Title: Fecal anionic metabolites in germ-free C57BL/6 mice colonized with a Clostridia consortium compared with germ-free mice

Germ-free C57BL/6 mice were colonized by gavage with a consortium of Clostridia and compared with mice that stayed germ-free. In the same study, this consortium protected against colonization by enteric pathogens. Freeze-dried feces were analysed by capillary electrophoresis time-of-flight mass spectrometry, in a panel covering mainly carboxylic acids and related anions.

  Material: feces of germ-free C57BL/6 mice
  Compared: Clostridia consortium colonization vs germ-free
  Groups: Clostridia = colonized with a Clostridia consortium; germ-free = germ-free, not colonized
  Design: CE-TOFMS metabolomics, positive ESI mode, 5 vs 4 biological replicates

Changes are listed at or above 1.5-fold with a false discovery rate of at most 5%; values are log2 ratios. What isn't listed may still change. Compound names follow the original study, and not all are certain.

Of 59 compounds compared, 12 were higher and 22 lower in “Clostridia” than in “germ-free”.

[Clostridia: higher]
  Sebacic acid — +3.9, 5/5 agree
  N-Acetylaspartic acid — +3.7, 5/5 agree
  Azelaic acid — +3.6, 5/5 agree
  Cysteic acid — +3.3, 5/5 agree
  Glycerol 3-phosphate — +2.9, 5/5 agree
  N-Acetylglutamic acid — +2.6, 5/5 agree
  2-Hydroxyglutaric acid — +2.4, 5/5 agree
  Glycolic acid — +1.9, 5/5 agree
  Malonic acid — +1.4, 5/5 agree
  Itaconic acid — +1.2, 5/5 agree
  Glyceric acid — +0.9, 5/5 agree
  Levulinic acid — +0.7, 5/5 agree

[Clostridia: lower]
  S-Sulfocysteine — -5.0, 4/4 agree
  3-Phenylpropionic acid — -4.1, 3/3 agree
  Mucic acid — -3.4, 4/4 agree
  cis-Aconitic acid — -3.3, 5/5 agree
  3-Hydroxy-3-methylglutaric acid — -3.0, 5/5 agree
  Isocitric acid — -2.7, 5/5 agree
  Glucuronic acid — -2.5, 2/2 agree
  N-Acetyl-beta-alanine — -2.4, 5/5 agree
  trans-Aconitic acid — -2.2, 5/5 agree
  4-Methyl-2-oxopentanoic acid — -2.2, 5/5 agree
  2-Oxoisovaleric acid — -2.0, 5/5 agree
  3-(2-Hydroxyphenyl)propanoic acid — -2.0, 5/5 agree
  Isethionic acid — -1.9, 5/5 agree
  Uric acid — -1.7, 5/5 agree
  3-Ureidopropionic acid — -1.7, 5/5 agree
  Phenyllactic acid — -1.6, 5/5 agree
  Adipic acid — -1.6, 5/5 agree
  Citric acid — -1.3, 5/5 agree
  5-Oxoproline — -1.2, 5/5 agree
  Citraconic acid — -1.2, 4/5 agree
  Glutaric acid — -1.1, 5/5 agree
  Threonic acid — -0.9, 5/5 agree

Medium-chain dicarboxylic acids (sebacic, azelaic) and N-acetylaspartic and N-acetylglutamic acids rise. Many acids fall, including S-sulfocysteine, 3-phenylpropionic acid, glucuronic acid and citric acid cycle intermediates such as cis-aconitic and isocitric acid, suggesting that the consortium consumes them. The species in the consortium are not specified.